# CLGN – Calmegin, Bos taurus

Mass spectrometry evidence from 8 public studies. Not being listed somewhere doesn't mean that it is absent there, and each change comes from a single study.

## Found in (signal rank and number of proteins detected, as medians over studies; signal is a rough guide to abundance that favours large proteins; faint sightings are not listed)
testis: #220 of 4400 (1 study)
4-6 cell embryo: #170 of 1600 (1 study)
embryo: #190 of 1700 (1 study)
8-12 cell embryo: #210 of 1600 (1 study)
blastocyst: #750 of 2000 (1 study)
arcuate nucleus: #2200 of 4300 (1 study)
anterior pituitary: #2100 of 3800 (1 study)
granulosa cells: #2400 of 4100 (1 study)

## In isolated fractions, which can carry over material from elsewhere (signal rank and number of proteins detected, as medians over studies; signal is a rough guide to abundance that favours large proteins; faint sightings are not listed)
rod outer segments, membranes: #190 of 2900 (1 study)
heart, mitochondria: #800 of 3500 (1 study)

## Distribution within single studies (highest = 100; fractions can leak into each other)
4-6 cell embryo 100, 8-12 cell embryo 80, blastocyst 32

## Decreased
blastocyst vs 8-12 cell stage [pools of 4 in vivo-developed embryos from Holstein donor cows]: 9.6× (n=4)